# Homo sapiens RGS6, Regulator of G-protein signaling 6 [P49758]

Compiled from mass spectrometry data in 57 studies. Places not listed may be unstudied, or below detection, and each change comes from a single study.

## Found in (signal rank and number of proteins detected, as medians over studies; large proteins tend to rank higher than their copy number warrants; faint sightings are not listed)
  occipital cortex — no. 830 of 3800 (1 study)
  prefrontal cortex — no. 1000 of 5100 (2 studies)
  entorhinal cortex — no. 1100 of 4800 (1 study)
  parietal cortex — no. 1000 of 3700 (1 study)
  temporal lobe — no. 1000 of 3800 (1 study)
  temporal cortex — no. 1200 of 4800 (2 studies, 1100 to 1400)
  frontal cortex — no. 1200 of 3700 (5 studies, 790 to 1800)
  white matter — no. 1700 of 6900 (1 study)
  dorsolateral prefrontal cortex — no. 1200 of 2800 (1 study)
  platelets — no. 1400 of 3500 (5 studies, 900 to 2300)
  sensorimotor cortex — no. 1300 of 3200 (1 study)
  middle temporal gyrus — no. 1400 of 3200 (1 study)
  blood platelets — no. 1100 of 1900 (3 studies, 700 to 1300)
  premotor cortex — no. 1500 of 3700 (1 study)
  perirhinal cortex — no. 1800 of 4900 (1 study)
  cerebral cortex — no. 2000 of 5500 (4 studies, 1700 to 2300)
  motor cortex — no. 1600 of 3000 (1 study)
  substantia nigra — no. 2000 of 5000 (2 studies, 1300 to 2700)
  CA1 region of hippocampus — no. 2200 of 5300 (1 study)
  cerebellum — no. 1800 of 3800 (2 studies, 1100 to 2600)
  brain — no. 2200 of 4900 (4 studies, 1300 to 4400)
  medulla oblongata — no. 1700 of 2900 (1 study)
  right atrium — no. 2400 of 5200 (2 studies, 2000 to 2700)
  hippocampus — no. 2200 of 4200 (3 studies, 1900 to 2600)
  right atrial appendage — no. 2200 of 3900 (1 study)
  occipital artery — no. 2400 of 4200 (1 study)
  left ventricle — no. 3200 of 6200 (3 studies, 3200 to 4600)
  left atrium — no. 2900 of 5300 (1 study)
  peripheral blood mononuclear cells — no. 3200 of 6500 (2 studies, 2500 to 3900)
  diffuse intrinsic pontine glioma cells — no. 2700 of 4100 (1 study)
  myocardium — no. 3400 of 6000 (1 study)
  anterior lens capsule — no. 3300 of 5500 (1 study)
  LGG275 astrocytoma cells — no. 3400 of 5300 (1 study)
  iPSC-derived astrocytes (Homo sapiens with JC polyomavirus) — no. 5000 of 7600 (1 study)

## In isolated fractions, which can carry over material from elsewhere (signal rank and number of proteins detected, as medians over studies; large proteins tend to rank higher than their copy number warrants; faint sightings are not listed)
  white matter, extracellular vesicles — no. 950 of 3500 (1 study)

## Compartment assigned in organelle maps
  cytosol — NCI-H727 cells

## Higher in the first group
  cortical organoids (IDMA medium) vs undifferentiated iPSCs [10-week cortical organoids differentiated from human induced pluripotent stem cells vs human induced pluripotent stem cells (UCLiOO017-A-1 line)]: quantified only in IDMA organoid (n=3)
  cortical organoids (BrainPhys medium) vs undifferentiated iPSCs [10-week cortical organoids differentiated from human induced pluripotent stem cells vs human induced pluripotent stem cells (UCLiOO017-A-1 line)]: quantified only in BrainPhys organoid (n=3)
  YRDC knockdown vs control knockdown, both in high threonine medium [human GSC456 glioblastoma stem cells]: 1.9-fold (n=4)
  ATTR amyloidosis vs AL amyloidosis [formalin-fixed paraffin-embedded endomyocardial biopsies from human heart]: 2-fold (n=28)
  day 7 of neuronal induction vs undifferentiated iPSCs [human iPSC-derived cells carrying doxycycline-inducible NGN2, cultured feeder-free]: quantified only in Day 7 neurons (n=3)
  day 14 of neuronal induction vs undifferentiated iPSCs [human iPSC-derived cells carrying doxycycline-inducible NGN2, cultured feeder-free]: quantified only in Day 14 neurons (n=3)
  long-term estrogen deprivation vs parental regular medium [human MCF7 breast cancer cells]: 7.3-fold (n=3)
  day 8 vs day 0 of neuronal induction, 2D culture [human ReNcell neural stem cells differentiated into neurons]: 1.6-fold (n=2)
  day 18 vs day 0 of neuronal induction, 2D culture [human ReNcell neural stem cells differentiated into neurons]: 2.7-fold (n=2)
  day 8 vs day 0 of neuronal induction, 3D culture [human ReNcell neural stem cells differentiated into neurons]: 1.6-fold (n=2)
  day 18 vs day 0 of neuronal induction, 3D culture [human ReNcell neural stem cells differentiated into neurons]: 1.4-fold (n=2)
  day 90 vs day 60 [intact dorsal forebrain-enriched telencephalic organoids grown from human H9 embryonic stem cells]: 1.9-fold (n=3)
  reconditioning with whole blood vs decellularized [tissue-engineered human veins]: 3.7-fold (n=15)

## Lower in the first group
  development group (neonates and infants) vs children and adults [brain microvessels isolated from post-mortem human cortex]: 3.9-fold (n=10)

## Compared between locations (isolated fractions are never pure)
  isolated cerebral vessels vs bulk cortical tissue [cortical brain tissue of healthy adult humans]: 2.6-fold lower (n=4)